Mitochondrial fission 1 protein (Fis1), Drosophila melanogaster

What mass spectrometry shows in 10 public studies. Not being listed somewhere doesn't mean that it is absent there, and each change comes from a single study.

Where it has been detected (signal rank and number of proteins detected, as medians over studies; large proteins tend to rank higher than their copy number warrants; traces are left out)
head: no. 1400 of 5100 (2 studies, 580 to 2300)
S2R+ cells: no. 1600 of 4200 (1 study)
whole body: no. 1900 of 4900 (2 studies, 1900 to 2000)
prepupa: no. 2500 of 6900 (1 study)
larva: no. 2300 of 5100 (2 studies, 1900 to 2700)
preblastoderm embryo extract: no. 1700 of 2500 (1 study)
testis: no. 2800 of 5700 (1 study)

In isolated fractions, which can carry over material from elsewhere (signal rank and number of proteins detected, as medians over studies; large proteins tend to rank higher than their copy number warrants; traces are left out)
L2-4 cells, final pellet: no. 880 of 3300 (1 study)
L2-4 cells, cytoplasm: no. 980 of 3300 (1 study)
L2-4 cells, membranes: no. 1100 of 3900 (1 study)

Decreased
dissected guts of adult male Drosophila melanogaster | P. entomophila infection (16 h) vs uninfected | 1.6× (n=5)
dissected guts of adult female Drosophila melanogaster | P. entomophila infection (16 h) vs uninfected | 1.7× (n=5)
Drosophila S2R+ cells | Fl(2)d knockdown vs lacZ control knockdown | 2.6× (n=4)
Drosophila S2R+ cells | Virilizer knockdown vs lacZ control knockdown | 1.5× (n=4)